== Rattus norvegicus Ca13, Carbonic anhydrase ==

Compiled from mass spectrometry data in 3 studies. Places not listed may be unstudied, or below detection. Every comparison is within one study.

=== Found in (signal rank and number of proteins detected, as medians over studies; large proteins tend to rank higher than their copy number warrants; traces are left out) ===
• heart primordium — no. 3200 of 7200 (1 study)
• neurointermediate lobe of pituitary — no. 3800 of 6800 (1 study)
• trigeminal ganglion — no. 3300 of 4800 (1 study)